# uso-1 (USO1 (Yeast transport protein) homolog), Caenorhabditis elegans

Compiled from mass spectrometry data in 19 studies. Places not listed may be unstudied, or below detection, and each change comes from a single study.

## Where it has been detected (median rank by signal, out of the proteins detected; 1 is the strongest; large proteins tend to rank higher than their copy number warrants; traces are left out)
embryo	#1000 of 1900 (1 study)
larva	#1300 of 3300 (1 study)
whole animal	#1800 of 5000 (3 studies, 1600 to 1900)
young adult	#1800 of 4900 (3 studies, 690 to 2100)
dauer larva	#1900 of 3100 (1 study)
whole organism	#2300 of 4500 (5 studies, 1900 to 2500)
whole body	#2700 of 5100 (3 studies, 2100 to 2800)

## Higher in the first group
L3 larvae (exiting dauer) vs dauer larvae, in whole daf-2(e1370) mutant Caenorhabditis elegans larvae: 2.6× (n=3)
added Sip1 vs no added chaperone, in insoluble fraction of lysate from non-synchronized hsp-17 deletion Caenorhabditis elegans heated at 37 °C: 3.5× (n=4)

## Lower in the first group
5-Ph-IAA-AM (SNA-3 degron depletion) vs DMSO, in embryo extracts of C. elegans expressing GFP-tagged SNA-2 and auxin-degron-tagged SNA-3: 2.8× (n=2)
added Hsp17 vs no added chaperone, in soluble fraction of lysate from non-synchronized hsp-17 deletion Caenorhabditis elegans heated at 37 °C: 1.6× (n=4)
added Sip1 vs no added chaperone, in soluble fraction of lysate from non-synchronized hsp-17 deletion Caenorhabditis elegans heated at 37 °C: 9× (n=4)
daf-2(e1370) vs wild type, both at day 15 of adulthood, in whole adult C. elegans worms: 2.3× (n=4)

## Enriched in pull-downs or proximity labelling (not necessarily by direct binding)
TurboID::NPP-14 pull-down vs TurboID::PIE-1 3'UTR control, in TurboID proximity-labelling pull-downs from adult Caenorhabditis elegans: 3.2× (n=3)